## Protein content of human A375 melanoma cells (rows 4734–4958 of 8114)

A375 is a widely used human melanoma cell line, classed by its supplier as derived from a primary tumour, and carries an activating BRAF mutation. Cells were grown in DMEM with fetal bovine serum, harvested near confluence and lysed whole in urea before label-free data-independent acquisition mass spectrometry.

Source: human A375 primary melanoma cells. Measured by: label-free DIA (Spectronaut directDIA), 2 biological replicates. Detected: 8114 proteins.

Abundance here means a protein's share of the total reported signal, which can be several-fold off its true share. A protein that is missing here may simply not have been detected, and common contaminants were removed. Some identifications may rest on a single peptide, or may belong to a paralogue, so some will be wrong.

4734. CLPTM1 Putative lipid scramblase CLPTM1 — 17 ppm
4735. CRIPT Cysteine-rich PDZ-binding protein — 17 ppm
4736. SIRT3 NAD-dependent protein deacetylase sirtuin-3, mitochondrial — 17 ppm
4737. POMGNT1 Protein O-linked-mannose beta-1,2-N-acetylglucosaminyltransferase 1 — 17 ppm
4738. RPF1 Ribosome production factor 1 — 17 ppm
4739. USF2 Upstream stimulatory factor 2 — 17 ppm
4740. ARNT Aryl hydrocarbon receptor nuclear translocator — 17 ppm
4741. PCYOX1L Prenylcysteine oxidase 1-like — 17 ppm
4742. NUDT12 NAD-capped RNA hydrolase NUDT12 — 17 ppm
4743. PARG Poly(ADP-ribose) glycohydrolase — 17 ppm
4744. RIC8B Chaperone Ric-8B — 17 ppm
4745. HSD17B7 3-keto-steroid reductase/17-beta-hydroxysteroid dehydrogenase 7 — 17 ppm
4746. SMG5 Nonsense-mediated mRNA decay factor SMG5 — 17 ppm
4747. GINS3 DNA replication complex GINS protein PSF3 — 17 ppm
4748. SMARCAD1 SWI/SNF-related matrix-associated actin-dependent regulator of chromatin subfamily A containing DEAD/H box 1 — 17 ppm
4749. SP2 Transcription factor Sp2 — 17 ppm
4750. COQ9 Ubiquinone biosynthesis protein COQ9, mitochondrial — 17 ppm
4751. HLTF Helicase-like transcription factor — 17 ppm
4752. C2orf49 Ashwin — 17 ppm
4753. MORC3 MORC family CW-type zinc finger protein 3 — 17 ppm
4754. BSCL2 Seipin — 17 ppm
4755. PJA2 E3 ubiquitin-protein ligase Praja-2 — 17 ppm
4756. RLBP1 Retinaldehyde-binding protein 1 — 17 ppm
4757. TUBB4A Tubulin beta-4A chain — 17 ppm
4758. SAMD4B Protein Smaug homolog 2 — 17 ppm
4759. GLUL Glutamine synthetase — 17 ppm
4760. SDC2 Syndecan-2 — 17 ppm
4761. PPP1R3D Protein phosphatase 1 regulatory subunit 3D — 17 ppm
4762. NF2 Merlin — 17 ppm
4763. NUDT4B Diphosphoinositol polyphosphate phosphohydrolase NUDT4B — 17 ppm
4764. PRORP Mitochondrial ribonuclease P catalytic subunit — 17 ppm
4765. TYMS Thymidylate synthase — 17 ppm
4766. TM7SF2 Delta(14)-sterol reductase TM7SF2 — 17 ppm
4767. PPIL2 RING-type E3 ubiquitin-protein ligase PPIL2 — 17 ppm
4768. TIMP3 Metalloproteinase inhibitor 3 — 17 ppm
4769. TCP11L1 T-complex protein 11-like protein 1 — 17 ppm
4770. PIP4K2B Phosphatidylinositol 5-phosphate 4-kinase type-2 beta — 17 ppm
4771. TMEM167B Protein kish-B — 17 ppm
4772. KATNAL1 Katanin p60 ATPase-containing subunit A-like 1 — 17 ppm
4773. ELF1 ETS-related transcription factor Elf-1 — 17 ppm
4774. WDR7 WD repeat-containing protein 7 — 17 ppm
4775. POLR2I DNA-directed RNA polymerase II subunit RPB9 — 17 ppm
4776. PIN4 Peptidyl-prolyl cis-trans isomerase NIMA-interacting 4 — 17 ppm
4777. FHIP2A FHF complex subunit HOOK interacting protein 2A — 17 ppm
4778. NR3C1 Glucocorticoid receptor — 17 ppm
4779. VAMP8 Vesicle-associated membrane protein 8 — 17 ppm
4780. MTIF3 Translation initiation factor IF-3, mitochondrial — 17 ppm
4781. MED29 Mediator of RNA polymerase II transcription subunit 29 — 17 ppm
4782. MICOS10 MICOS complex subunit MIC10 — 17 ppm
4783. TRMT11 tRNA (guanine(10)-N(2))-methyltransferase TRMT11 — 17 ppm
4784. SDHAF2 Succinate dehydrogenase assembly factor 2, mitochondrial — 17 ppm
4785. NABP1 SOSS complex subunit B2 — 17 ppm
4786. HAUS2 HAUS augmin-like complex subunit 2 — 17 ppm
4787. IDUA Alpha-L-iduronidase — 17 ppm
4788. MAEA E3 ubiquitin-protein transferase MAEA — 17 ppm
4789. FGD4 FYVE, RhoGEF and PH domain-containing protein 4 — 17 ppm
4790. MTFR2 Mitochondrial fission regulator 2 — 17 ppm
4791. MGMT Methylated-DNA--protein-cysteine methyltransferase — 17 ppm
4792. HAPLN1 Hyaluronan and proteoglycan link protein 1 — 16 ppm
4793. FBXO22 F-box only protein 22 — 16 ppm
4794. ANAPC4 Anaphase-promoting complex subunit 4 — 16 ppm
4795. MAP7D2 MAP7 domain-containing protein 2 — 16 ppm
4796. PLEKHA1 Pleckstrin homology domain-containing family A member 1 — 16 ppm
4797. TMEM135 Transmembrane protein 135 — 16 ppm
4798. NEGR1 Neuronal growth regulator 1 — 16 ppm
4799. PGGT1B Geranylgeranyl transferase type-1 subunit beta — 16 ppm
4800. PAXIP1 PAX-interacting protein 1 — 16 ppm
4801. GALC Galactocerebrosidase — 16 ppm
4802. TMEM181 Transmembrane protein 181 — 16 ppm
4803. TMEM223 Transmembrane protein 223 — 16 ppm
4804. SAC3D1 SAC3 domain-containing protein 1 — 16 ppm
4805. ATL3 Atlastin-3 — 16 ppm
4806. EIF1B Eukaryotic translation initiation factor 1b — 16 ppm
4807. SNIP1 Smad nuclear-interacting protein 1 — 16 ppm
4808. TBC1D2B TBC1 domain family member 2B — 16 ppm
4809. CTCF Transcriptional repressor CTCF — 16 ppm
4810. GALT Galactose-1-phosphate uridylyltransferase — 16 ppm
4811. CISD3 CDGSH iron-sulfur domain-containing protein 3, mitochondrial — 16 ppm
4812. TNRC6B Trinucleotide repeat-containing gene 6B protein — 16 ppm
4813. TMEM41A Transmembrane protein 41A — 16 ppm
4814. SPECC1L Cytospin-A — 16 ppm
4815. KHDC4 KH homology domain-containing protein 4 — 16 ppm
4816. PTK7 Inactive tyrosine-protein kinase 7 — 16 ppm
4817. EBP 3-beta-hydroxysteroid-Delta(8),Delta(7)-isomerase — 16 ppm
4818. DMAC2 Distal membrane-arm assembly complex protein 2 — 16 ppm
4819. GDPD1 Lysophospholipase D GDPD1 — 16 ppm
4820. LGALS8 Galectin-8 — 16 ppm
4821. BECN1 Beclin-1 — 16 ppm
4822. ZWILCH Protein zwilch homolog — 16 ppm
4823. PLXNB2 Plexin-B2 — 16 ppm
4824. KDM2A Lysine-specific demethylase 2A — 16 ppm
4825. LEPROT Leptin receptor gene-related protein — 16 ppm
4826. MARF1 Meiosis regulator and mRNA stability factor 1 — 16 ppm
4827. NCAM1 Neural cell adhesion molecule 1 — 16 ppm
4828. NR4A3 Nuclear receptor subfamily 4 group A member 3 — 16 ppm
4829. CYSTM1 Cysteine-rich and transmembrane domain-containing protein 1 — 16 ppm
4830. PET100 Protein PET100 homolog, mitochondrial — 16 ppm
4831. GPX8 Probable glutathione peroxidase 8 — 16 ppm
4832. NME6 Nucleoside diphosphate kinase 6 — 16 ppm
4833. LRBA Lipopolysaccharide-responsive and beige-like anchor protein — 16 ppm
4834. APIP Methylthioribulose-1-phosphate dehydratase — 16 ppm
4835. CIC Protein capicua homolog — 16 ppm
4836. PDCL Phosducin-like protein — 16 ppm
4837. SMAD2 Mothers against decapentaplegic homolog 2 — 16 ppm
4838. SRFBP1 Serum response factor-binding protein 1 — 16 ppm
4839. TRAPPC11 Trafficking protein particle complex subunit 11 — 16 ppm
4840. COA3 Cytochrome c oxidase assembly factor 3 homolog, mitochondrial — 16 ppm
4841. CSRP2 Cysteine and glycine-rich protein 2 — 16 ppm
4842. TAF5 Transcription initiation factor TFIID subunit 5 — 16 ppm
4843. AUP1 Lipid droplet-regulating VLDL assembly factor AUP1 — 16 ppm
4844. XPNPEP3 Xaa-Pro aminopeptidase 3 — 16 ppm
4845. EP400P1 Putative EP400-like protein — 16 ppm
4846. BPTF Nucleosome-remodeling factor subunit BPTF — 16 ppm
4847. MTHFSD Methenyltetrahydrofolate synthase domain-containing protein — 16 ppm
4848. DVL1/DVL1P1 Segment polarity protein dishevelled homolog DVL-1 — 16 ppm
4849. PAIP2 Polyadenylate-binding protein-interacting protein 2 — 16 ppm
4850. PARVB Beta-parvin — 16 ppm
4851. ZFAND6 AN1-type zinc finger protein 6 — 16 ppm
4852. UQCC5 Ubiquinol-cytochrome c reductase complex assembly factor 5 — 16 ppm
4853. MYD88 Myeloid differentiation primary response protein MyD88 — 16 ppm
4854. NXT1 NTF2-related export protein 1 — 16 ppm
4855. DHRS7 Dehydrogenase/reductase SDR family member 7 — 16 ppm
4856. TUT7 Terminal uridylyltransferase 7 — 16 ppm
4857. IFT74 Intraflagellar transport protein 74 homolog — 16 ppm
4858. BCL7B B-cell CLL/lymphoma 7 protein family member B — 16 ppm
4859. GUF1 Translation factor GUF1, mitochondrial — 16 ppm
4860. ABHD12 Lysophosphatidylserine lipase ABHD12 — 16 ppm
4861. COL4A1 Collagen alpha-1(IV) chain — 16 ppm
4862. FBXO4 F-box only protein 4 — 16 ppm
4863. TRIM4 E3 ubiquitin-protein ligase TRIM4 — 16 ppm
4864. AIRIM AFG2-interacting ribosome maturation factor — 16 ppm
4865. TVP23C/TVP23B Golgi apparatus membrane protein TVP23 homolog C — 16 ppm
4866. RIPK4 Receptor-interacting serine/threonine-protein kinase 4 — 16 ppm
4867. IMPA2 Inositol monophosphatase 2 — 16 ppm
4868. FUT8 Alpha-(1,6)-fucosyltransferase — 16 ppm
4869. KIAA1191 Putative monooxygenase p33MONOX — 16 ppm
4870. ATP11A Phospholipid-transporting ATPase IH — 16 ppm
4871. STARD3NL STARD3 N-terminal-like protein — 16 ppm
4872. GEMIN2 Gem-associated protein 2 — 16 ppm
4873. SEL1L Protein sel-1 homolog 1 — 16 ppm
4874. CNN2 Calponin-2 — 16 ppm
4875. TBC1D10A TBC1 domain family member 10A — 16 ppm
4876. DOCK9 Dedicator of cytokinesis protein 9 — 16 ppm
4877. CSNK1G2 Casein kinase I isoform gamma-2 — 16 ppm
4878. TSPAN6 Tetraspanin-6 — 16 ppm
4879. GMPR GMP reductase 1 — 16 ppm
4880. OSBPL8 Oxysterol-binding protein-related protein 8 — 16 ppm
4881. AFF4 AF4/FMR2 family member 4 — 16 ppm
4882. PPP2R5B Serine/threonine-protein phosphatase 2A 56 kDa regulatory subunit beta isoform — 16 ppm
4883. ATP7A Copper-transporting ATPase 1 — 16 ppm
4884. CDC34 Ubiquitin-conjugating enzyme E2 R1 — 16 ppm
4885. CRADD Death domain-containing protein CRADD — 16 ppm
4886. SMAD4 Mothers against decapentaplegic homolog 4 — 16 ppm
4887. RAPGEF6 Rap guanine nucleotide exchange factor 6 — 16 ppm
4888. CA2 Carbonic anhydrase 2 — 16 ppm
4889. RINT1 RAD50-interacting protein 1 — 16 ppm
4890. TIMM23 Mitochondrial import inner membrane translocase subunit Tim23 — 16 ppm
4891. LENG9 Leukocyte receptor cluster member 9 — 16 ppm
4892. AFAP1L2 Actin filament-associated protein 1-like 2 — 16 ppm
4893. FMNL3 Formin-like protein 3 — 16 ppm
4894. POP4 Ribonuclease P protein subunit p29 — 16 ppm
4895. WIZ Protein Wiz — 16 ppm
4896. NEPRO Nucleolus and neural progenitor protein — 16 ppm
4897. MRPL40 Large ribosomal subunit protein mL40 — 16 ppm
4898. MXRA7 Matrix-remodeling-associated protein 7 — 16 ppm
4899. EAF1 ELL-associated factor 1 — 16 ppm
4900. CASP7 Caspase-7 — 16 ppm
4901. INPP5K Inositol polyphosphate 5-phosphatase K — 16 ppm
4902. MCOLN3 Mucolipin-3 — 16 ppm
4903. SSBP3 Single-stranded DNA-binding protein 3 — 16 ppm
4904. TRIAP1 TP53-regulated inhibitor of apoptosis 1 — 16 ppm
4905. CLP1 Polyribonucleotide 5'-hydroxyl-kinase Clp1 — 16 ppm
4906. PACS1 Phosphofurin acidic cluster sorting protein 1 — 16 ppm
4907. HIGD1A HIG1 domain family member 1A, mitochondrial — 16 ppm
4908. APOBEC3B DNA dC->dU-editing enzyme APOBEC-3B — 15 ppm
4909. TNIP1 TNFAIP3-interacting protein 1 — 15 ppm
4910. PYROXD2 Pyridine nucleotide-disulfide oxidoreductase domain-containing protein 2 — 15 ppm
4911. APBB1 Amyloid beta precursor protein binding family B member 1 — 15 ppm
4912. SPTLC1 Serine palmitoyltransferase 1 — 15 ppm
4913. RBM19 Probable RNA-binding protein 19 — 15 ppm
4914. KIF16B Kinesin-like protein KIF16B — 15 ppm
4915. GINS1 DNA replication complex GINS protein PSF1 — 15 ppm
4916. SMDT1 Essential MCU regulator, mitochondrial — 15 ppm
4917. ABHD6 Monoacylglycerol lipase ABHD6 — 15 ppm
4918. BIRC2 Baculoviral IAP repeat-containing protein 2 — 15 ppm
4919. UBL3 Ubiquitin-like protein 3 — 15 ppm
4920. AP4M1 AP-4 complex subunit mu-1 — 15 ppm
4921. QRSL1 Glutamyl-tRNA(Gln) amidotransferase subunit A, mitochondrial — 15 ppm
4922. ARHGAP4 Rho GTPase-activating protein 4 — 15 ppm
4923. FAM20C Extracellular serine/threonine protein kinase FAM20C — 15 ppm
4924. LCLAT1 Lysocardiolipin acyltransferase 1 — 15 ppm
4925. TMEM69 Transmembrane protein 69 — 15 ppm
4926. TCF25 Ribosome quality control complex subunit TCF25 — 15 ppm
4927. PNKD Probable thioesterase PNKD — 15 ppm
4928. ZNF830 Zinc finger protein 830 — 15 ppm
4929. TTC38 Tetratricopeptide repeat protein 38 — 15 ppm
4930. FCHO2 F-BAR domain only protein 2 — 15 ppm
4931. PRKAB2 5'-AMP-activated protein kinase subunit beta-2 — 15 ppm
4932. PABIR1 PPP2R1A-PPP2R2A-interacting phosphatase regulator 1 — 15 ppm
4933. TMEM245 Transmembrane protein 245 — 15 ppm
4934. PI4KB Phosphatidylinositol 4-kinase beta — 15 ppm
4935. IFRD2 Interferon-related developmental regulator 2 — 15 ppm
4936. ATF7 Cyclic AMP-dependent transcription factor ATF-7 — 15 ppm
4937. VWA5A von Willebrand factor A domain-containing protein 5A — 15 ppm
4938. CUEDC2 CUE domain-containing protein 2 — 15 ppm
4939. GATM Glycine amidinotransferase, mitochondrial — 15 ppm
4940. HMOX1 Heme oxygenase 1 — 15 ppm, seen in 1 of 2
4941. RTL8C Retrotransposon Gag-like protein 8C — 15 ppm
4942. HDAC6 Protein deacetylase HDAC6 — 15 ppm
4943. NTAN1 Protein N-terminal asparagine amidohydrolase — 15 ppm
4944. BIRC5 Baculoviral IAP repeat-containing protein 5 — 15 ppm
4945. STEEP1 STING ER exit protein — 15 ppm
4946. POLR2J DNA-directed RNA polymerase II subunit RPB11-a — 15 ppm
4947. LIG4 DNA ligase 4 — 15 ppm
4948. SLC1A1 Excitatory amino acid transporter 3 — 15 ppm
4949. SCARB1 Scavenger receptor class B member 1 — 15 ppm
4950. SAMD9 Sterile alpha motif domain-containing protein 9 — 15 ppm
4951. SLC35A2 UDP-galactose translocator — 15 ppm
4952. HDAC8 Histone deacetylase 8 — 15 ppm
4953. DOCK4 Dedicator of cytokinesis protein 4 — 15 ppm
4954. SUOX Sulfite oxidase, mitochondrial — 15 ppm
4955. EBF3 Transcription factor COE3 — 15 ppm
4956. CLN5 Bis(monoacylglycero)phosphate synthase CLN5 — 15 ppm
4957. CIR1 Corepressor interacting with RBPJ 1 — 15 ppm
4958. MED8 Mediator of RNA polymerase II transcription subunit 8 — 15 ppm